**Proteins co-purifying with FLAG-KRAS G12C from human Caco-2 colorectal cancer cells compared with a beads-only control**

Caco-2 colorectal adenocarcinoma cells were transiently transfected with FLAG-tagged KRAS carrying the oncogenic G12C mutation and kept for about a day in minimal medium (DMEM with glutamine, no added stimulus). KRAS complexes were captured on anti-FLAG magnetic beads and compared with proteins retained by beads alone. The G12C mutation makes KRAS insensitive to GAP-stimulated GTP hydrolysis, raising the share held in its active, GTP-bound form.

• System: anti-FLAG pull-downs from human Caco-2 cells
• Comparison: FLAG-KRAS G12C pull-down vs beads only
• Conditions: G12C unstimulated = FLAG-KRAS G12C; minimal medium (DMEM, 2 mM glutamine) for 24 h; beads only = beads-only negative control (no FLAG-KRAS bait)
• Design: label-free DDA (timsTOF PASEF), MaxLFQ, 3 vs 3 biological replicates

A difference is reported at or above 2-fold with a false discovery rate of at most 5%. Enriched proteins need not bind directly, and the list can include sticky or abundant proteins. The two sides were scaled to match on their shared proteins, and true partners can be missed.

Of 758 proteins compared, 1 was enriched.

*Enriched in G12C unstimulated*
gene,protein id,protein name,fold,same direction in
KRAS,P01116,GTPase KRas,51×,3/3